Protein lin-28 homolog A (LIN28A) in Homo sapiens

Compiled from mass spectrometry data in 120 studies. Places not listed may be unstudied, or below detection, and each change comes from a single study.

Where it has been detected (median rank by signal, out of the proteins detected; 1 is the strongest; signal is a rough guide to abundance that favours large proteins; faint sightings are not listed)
* iPSC-derived cardiomyocyte differentiation culture — rank 60 of 4400 (1 study)
* NT2-D1 cells — rank 77 of 4800 (1 study)
* pluripotent stem cells — rank 100 of 5600 (1 study)
* hESC-derived organoids — rank 140 of 7200 (1 study)
* induced pluripotent stem cells — rank 160 of 7000 (20 studies, middle half 120 to 250)
* NT2 cells — rank 150 of 6100 (2 studies, 130 to 170)
* iPSC-derived midbrain progenitor cells — rank 150 of 6700 (1 study)
* H9 embryonic stem cells — rank 150 of 4600 (1 study)
* embryonic stem cells — rank 190 of 7100 (6 studies, 120 to 600)
* 1411H cells — rank 110 of 2100 (1 study)
* trophectoderm-like cells — rank 230 of 8600 (1 study)
* 2102Ep cells — rank 160 of 3200 (1 study)
* iPSC-derived cardiomyocytes — rank 240 of 6100 (4 studies, 130 to 2600)
* ChiPS4 cells — rank 190 of 3900 (1 study)
* neural progenitor cells — rank 300 of 7500 (2 studies, 250 to 360)
* iPSC-derived cardiac cells — rank 310 of 6800 (1 study)
* iPS cells — rank 230 of 3400 (5 studies, 180 to 290)
* stem cell-derived cerebral organoids — rank 350 of 5600 (1 study)
* blastocyst — rank 410 of 5800 (1 study)
* neural stem cell spheroids — rank 300 of 2600 (1 study)
* induced hepatocytes — rank 520 of 5900 (1 study)
* iPSC-derived neurons — rank 600 of 6800 (6 studies, 79 to 840)
* hepatic progenitor cells — rank 450 of 3400 (1 study)
* Huh7 cells (Homo sapiens with Severe acute respiratory syndrome coronavirus 2) — rank 540 of 4200 (1 study)
* neural stem cells — rank 800 of 8400 (2 studies, 45 to 1500)
* CHLA-266 cells — rank 460 of 2700 (1 study)
* brainstem organoids — rank 560 of 3000 (1 study)
* iPSC-derived podocytes — rank 590 of 3400 (1 study)
* iPSC-derived neural stem cells (Homo sapiens with Zika virus) — rank 420 of 1500 (1 study)
* embryoid bodies — rank 1000 of 7200 (1 study)
* telencephalic organoids — rank 940 of 5900 (1 study)
* lentoid bodies — rank 1200 of 8700 (1 study)
* induced neurons — rank 1000 of 5900 (5 studies, 180 to 2900)
* iPSC-derived neural stem cells — rank 610 of 1500 (1 study)
* naive pluripotent stem cells — rank 1000 of 4300 (1 study)
* embryo — rank 550 of 1200 (1 study)
* IGROV1 cells — rank 1200 of 5200 (1 study)
* iPSC-derived neural stem cells (Homo sapiens with Dengue virus) — rank 640 of 1500 (1 study)
* iPSC-derived myoblasts — rank 1300 of 5700 (1 study)
* H460 cells — rank 1500 of 6500 (1 study)
* cardiac microtissue — rank 1100 of 3300 (1 study)
* trophoblast stem cells — rank 1400 of 5200 (2 studies, 1200 to 1600)
* hepatocyte-like cells — rank 1300 of 3300 (1 study)
* maternal-fetal contact region — rank 830 of 1200 (1 study)
* A2780 cells — rank 2000 of 6100 (4 studies, 940 to 2800)
* foreskin fibroblasts — rank 2400 of 9000 (1 study)
* cardiac organoids — rank 1800 of 5000 (2 studies, 820 to 2900)
* BeWo b30 cells — rank 1700 of 4000 (1 study)
* ACH-3P cells — rank 1300 of 2600 (1 study)
* cerebral organoids — rank 2200 of 6100 (6 studies, 120 to 5100)
* breast — rank 2300 of 5900 (1 study)
* 2-cell embryo — rank 2300 of 6100 (1 study)
* iPSC-derived dopaminergic neurons — rank 2900 of 8800 (1 study)
* iPSC-derived midbrain dopaminergic neurons — rank 2600 of 6800 (2 studies, 1500 to 3800)
* neurons — rank 2500 of 5800 (1 study)
* stem cell-derived islets — rank 2300 of 4700 (1 study)
* T47D cells — rank 2900 of 4800 (4 studies, 2000 to 4100)
* kidney organoids — rank 2800 of 4200 (1 study)
* iPSC-derived neuronal cells — rank 3800 of 7600 (1 study)
* K562 cells — rank 3800 of 7500 (2 studies, 3300 to 4200)
* germinal vesicle oocytes — rank 3600 of 6000 (1 study)
* cancer cell lines — rank 4400 of 7300 (1 study)

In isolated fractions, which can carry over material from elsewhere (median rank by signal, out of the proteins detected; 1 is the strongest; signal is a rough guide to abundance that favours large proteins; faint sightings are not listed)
* induced pluripotent stem cells, mitochondria-enriched membranes — rank 340 of 3300 (1 study)
* kidney organoids, extracellular matrix — rank 460 of 3500 (1 study)
* 1411H cells, culture medium — rank 250 of 990 (1 study)
* kidney organoids, cellular fraction — rank 600 of 4100 (1 study)
* NCCIT cells, membranes — rank 610 of 3400 (1 study)
* iPSC-derived cortical neurons, insoluble fraction — rank 610 of 3200 (1 study)
* naive pluripotent stem cells, chromatin — rank 900 of 5600 (1 study)

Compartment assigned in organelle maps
* ribosome — iNeurons

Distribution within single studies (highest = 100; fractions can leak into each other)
* CAL-51 cells 100, HCC1143 cells 14, T47D cells 9, HCC1419 cells 8, down to MDA-MB-157 cells 6
* induced pluripotent stem cells 100, neural progenitor cells 1
* induced pluripotent stem cells 100, embryoid bodies 74, foreskin fibroblasts 12
* induced pluripotent stem cells 100, HT-29 cells 4, RKO cells 3
* embryonic stem cells 100, embryoid bodies 92, foreskin fibroblasts 33
* embryonic stem cells 100, embryoid bodies 70, foreskin fibroblasts 27
* embryonic stem cells 100, 2102Ep cells 73
* induced pluripotent stem cells 100, iPSC-derived endothelial cells 1
* HuH-6 cells 100, SNU-182 cells 23, HLE cells 3, Huh7 cells 2, down to PLC/PRF/5 cells 1
* Huh-6 cells 100, SNU-182 cells 23, HLE cells 3, Huh7 cells 2, down to PLC/PRF/5 cells 1
* IGROV1 cells 100, A2780 cells 66

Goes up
* gemcitabine (20 nM, 24 h) vs untreated — human A375 melanoma cells — 1.6x (n=3)
* vemurafenib (24 h) vs untreated — human A375 melanoma cells — 1.9x (n=3)
* TM9SF2 knockdown vs non-targeting shRNA control — human H460 lung cancer cells — 1.5x (n=3)
* NAA30 knockout vs wild type — human HAP1 cells — quantified only in NAA30 KO (n=4)
* NAA35 knockout vs wild type — human HAP1 cells — quantified only in NAA35 KO (n=4)
* HNF4A DNA-binding domain deletion vs wild type, at day 16 — immature hepatocytes (day 16 of differentiation) derived from human embryonic stem cells — 3x (n=4)
* ATG12 knockout vs wild type — day-12 induced neurons derived from human H9 embryonic stem cells — 1.5x (n=3)
* Torin vs untreated, in quintuple ER-phagy receptor knockout — day-12 induced neurons derived from human H9 embryonic stem cells — 1.6x (n=3)
* ATG12 knockout vs wild type — human H9 embryonic stem cell-derived induced neurons at day 20 of differentiation — 1.4x (n=4)
* iPSC 201B7 vs parental dermal fibroblasts — human induced pluripotent stem cells 201B7 vs human dermal fibroblasts HDF1388 in culture — quantified only in iPSC (n=3)
* imatinib-resistant ImR vs parental K562, both drug-free — human K562 chronic myeloid leukemia cells and their imatinib-resistant derivative ImR — 3.6x (n=4)
* LIN28A overexpression vs empty vector — human K562 cells stably transduced with a lentiviral vector — 3x (n=3)
* day 15 of differentiation vs day 0, wild type — human LUHMES cells differentiated towards neurons in culture — quantified only in WT day 15 (n=3)
* etoposide-resistant WERI-ETOR vs parental WERI-RB1 — human WERI-RB1 retinoblastoma cells — quantified only in WERI-ETOR (n=5)

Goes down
* hESC-macrophage engraftment vs no macrophages, day 14 — engineered cardiac microtissues from human embryonic stem cell-derived cardiomyocytes and fibroblasts — 2.2x (n=9)
* day 25 vs day 0 of differentiation — human cerebral organoids derived from stem cells — 3.2x (n=4)
* day 43 vs day 0 of differentiation — human cerebral organoids derived from stem cells — 6.6x (n=4)
* day 70 vs day 0 of differentiation — human cerebral organoids derived from stem cells — 7x (n=4)
* day 120 vs day 0 of differentiation — human cerebral organoids derived from stem cells — 6.5x (n=4)
* cortical organoids (IDMA medium) vs undifferentiated iPSCs — 10-week cortical organoids differentiated from human induced pluripotent stem cells vs human induced pluripotent stem cells (UCLiOO017-A-1 line) — quantified only in iPSC (n=3)
* 14 days of differentiation (PBS) vs undifferentiated — human neural stem cells differentiated in culture for 14 days vs human neural stem cells in culture — 2.1x (n=3)
* embryoid bodies vs iPSCs — embryoid bodies differentiated from human hi12 iPSCs vs human hi12 induced pluripotent stem cells — 1.3x (n=3)
* embryoid body differentiation vs undifferentiated stem cells — embryoid bodies differentiated from human HS980 embryonic stem cells vs human HS980 embryonic stem cells — 1.4x (n=3)
* day 12 of hepatogenic differentiation vs day 0 undifferentiated — human induced pluripotent stem cells undergoing hepatogenic differentiation — 3.3x (n=4)
* day 12 of HC3X differentiation vs day 0 undifferentiated — human induced pluripotent stem cells undergoing hepatogenic differentiation — 7.9x (n=4)
* day 20 of HC3X differentiation vs day 0 undifferentiated — human induced pluripotent stem cells undergoing hepatogenic differentiation — 34x (n=4)
* induced hepatocytes vs iPSCs, both control — induced hepatocytes differentiated from human iPSCs in culture vs human induced pluripotent stem cells — 2.5x (n=5)
* Ngn2-induced neurons (18 days) vs hiPSCs — human hiPSC-derived Ngn2-induced neurons vs human hiPSCs — 10x (n=2)
* differentiation time point 10 vs time point 1 — human iPSC-derived NGN2-induced glutamatergic neurons — 2.7x (n=2)
* day 1 vs day 0 of neuronal differentiation — H9 human embryonic stem cells differentiating into induced neurons by NGN2 induction — 1.6x (n=2)
* day 2 vs day 0 of neuronal differentiation — H9 human embryonic stem cells differentiating into induced neurons by NGN2 induction — 3x (n=2)
* day 4 vs day 0 of neuronal differentiation — H9 human embryonic stem cells differentiating into induced neurons by NGN2 induction — 5.8x (n=2)
* day 6 vs day 0 of neuronal differentiation — H9 human embryonic stem cells differentiating into induced neurons by NGN2 induction — 11x (n=2); this study has 3 more such comparisons
* 9 days of differentiation vs undifferentiated iPSCs — human iPSC-derived NGN2-induced glial-free excitatory neurons (igNeurons) differentiated from iPSCs — 1.8x (n=3)
* day 21 vs day 15 of differentiation — human iPSC-derived NGN2-induced glial-free excitatory neurons (igNeurons) differentiated from iPSCs — 1.9x (n=3)
* day 40 neurons vs undifferentiated iPSCs — human iPSC-derived NGN2-induced glial-free excitatory neurons (igNeurons) differentiated from iPSCs — 25x (n=3)
* day 7 of neuronal induction vs undifferentiated iPSCs — human iPSC-derived cells carrying doxycycline-inducible NGN2, cultured feeder-free — 2x (n=3)
* day 14 of neuronal induction vs undifferentiated iPSCs — human iPSC-derived cells carrying doxycycline-inducible NGN2, cultured feeder-free — 2.2x (n=3)
* day 60 vs day 5 of maturation, wild type — human iPSC-derived cardiomyocytes — 30x (n=3)
* day 60 vs day 5 of maturation, cTnC D65A mutant — human iPSC-derived cardiomyocytes — 21x (n=3)
* iPSC-derived endothelial cells (day 21) vs undifferentiated iPSCs — human iPSC-derived endothelial cells vs human induced pluripotent stem cells — 200x (n=3)
* day 17 of differentiation vs day 0 — human induced pluripotent stem cells differentiated into keratinocytes in culture — 12x (n=5)
* passage 0 vs day 17 of differentiation — human induced pluripotent stem cells differentiated into keratinocytes in culture — 4.4x (n=5)
* day 3 of neuronal differentiation vs undifferentiated iPSCs — human KOLF2.1J iPSCs differentiated into neurons in culture — 2.5x (n=5)
* day 7 of neuronal differentiation vs undifferentiated iPSCs — human KOLF2.1J iPSCs differentiated into neurons in culture — 5.1x (n=5)
* day 10 of neuronal differentiation vs undifferentiated iPSCs — human KOLF2.1J iPSCs differentiated into neurons in culture — 7.5x (n=5)
* day 14 of neuronal differentiation vs undifferentiated iPSCs — human KOLF2.1J iPSCs differentiated into neurons in culture — 9.6x (n=5); this study has 2 more such comparisons
* day 3 vs day 0 of doxycycline-induced NGN3 differentiation — human NGN3-inducible iPSC-derived neurons (NGN3m line) differentiated in culture — 3.3x (n=3)
* day 5 vs day 0 of doxycycline-induced NGN3 differentiation — human NGN3-inducible iPSC-derived neurons (NGN3m line) differentiated in culture — 4.9x (n=3)
* day 5 vs day 3 of doxycycline-induced NGN3 differentiation — human NGN3-inducible iPSC-derived neurons (NGN3m line) differentiated in culture — 1.5x (n=3)
* day 13 of differentiation vs day 0 iPSCs — human Ff-I01 iPSCs differentiated into hepatocyte-like cells in 2D culture — 2.1x (n=3)
* day 17 of differentiation vs day 0 iPSCs — human Ff-I01 iPSCs differentiated into hepatocyte-like cells in 2D culture — 5.7x (n=2)
* day 21 of differentiation vs day 0 iPSCs — human Ff-I01 iPSCs differentiated into hepatocyte-like cells in 2D culture — 12x (n=3)
* differentiation time point 10 vs time point 1 — human iPSC-derived patterned motor neurons — 2.1x (n=2)
* neural progenitor cells vs pluripotent stem cells — neural progenitor cells differentiated from human induced pluripotent stem cells vs human induced pluripotent stem cells — 210x (n=6)
* day 21 neural stem cells vs day 0 iPSCs — 3D neural stem cell spheroids derived from human SBAD2 iPSCs by neural induction vs human SBAD2 induced pluripotent stem cells — 2.6x (n=5)
* day 120 vs day 40 in hSYN1::dTomato+ neurons — hSYN1::dTomato-positive cells FACS-sorted from telencephalic organoids grown from human H9 dual reporter stem cells — 4.5x (n=3)
* day 59 duct-like organoids vs day 13 pancreatic progenitors — pancreatic cells differentiated in vitro from human embryonic stem cell line HUES8 — 5x (n=3)
* 8 days vs 0 min of differentiation — human pluripotent stem cells differentiating into cerebral organoids — 1.5x (n=4)
* day 60 vs day 40 — intact dorsal forebrain-enriched telencephalic organoids grown from human H9 embryonic stem cells — 2.7x (n=3)
* BAP1 overexpression vs control — trophoblast organoids derived from human trophoblast stem cells — 3.1x (n=3)

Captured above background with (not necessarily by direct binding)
* CEP63 pull-down vs no-antibody control, DMSO-treated — centrosome-bait immunoprecipitates from iPSC-derived human neural stem cells (day 15) — 5.8x (n=4)
* CDK5RAP2 pull-down vs no-antibody control, both nocodazole-treated — centrosome-bait immunoprecipitates from iPSC-derived human neural stem cells (day 15) — quantified only in CDK5RAP2 nocodazole (n=4)
* wild-type FUS-eGFP pull-down vs untargeted control pull-down — anti-GFP pull-downs from human iPSC-derived neurons — quantified only in FUS WT (n=3)
* anti-BOLL pull-down vs IgG control pull-down — immunoprecipitates from oocyte-like cells differentiated from human H9 embryonic stem cells with BMP4 and BOLL overexpression — 2x (n=2)

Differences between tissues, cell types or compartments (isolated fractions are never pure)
* embryonal carcinoma cells vs foreskin fibroblasts — Homo sapiens — quantified only in EC cells (n=3)
* embryonic stem cells vs foreskin fibroblasts — Homo sapiens — quantified only in hESCs (n=3)
* fibroblasts vs embryonic stem cells — Homo sapiens — 13x lower (n=3)
* fibroblasts vs iPSCs — Homo sapiens — 8.4x lower (n=3)
* foreskin fibroblasts vs H9 embryonic stem cells — Homo sapiens — 3x lower (n=3)
* foreskin fibroblasts vs HS980 embryonic stem cells — Homo sapiens — 3.7x lower (n=3)
* HT-29 cells vs iPSCs — Homo sapiens — 22x lower (n=3)
* HUVECs vs iPSCs — Homo sapiens — quantified only in iPSC (n=3)
* hiPS cells vs HEK293 cells, both carrying inducible KRAB-dCas9 — Homo sapiens — 280x higher (n=3)
* neurites vs somata, wild-type ZNF804A — Homo sapiens iPSC-derived cortical neurons — 1.9x lower (n=5)
* hSYN1::dTomato+ neurons vs SOX2::EGFP+ progenitors at day 40 — Homo sapiens — 3.3x higher (n=3)
* RKO cells vs iPSCs — Homo sapiens — 31x lower (n=3)

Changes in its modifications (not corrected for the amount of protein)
* K150 acetylation (Q9H9Z2): catalytically inactive HDAC2 transgene vs wild type — human HAP1 cells — 2x lower (n=3)
* K150 acetylation (Q9H9Z2): HDAC3 knockout with catalytically inactive HDAC3 vs wild type — human HAP1 cells — 11x higher (n=3)
* S200 phosphorylation (Q9H9Z2): 8 days vs 0 min of differentiation — human pluripotent stem cells differentiating into cerebral organoids — 1.3x lower (n=4)
* S3 phosphorylation (Q9H9Z2): 8 days vs 0 min of differentiation — human pluripotent stem cells differentiating into cerebral organoids — 1.7x lower (n=4)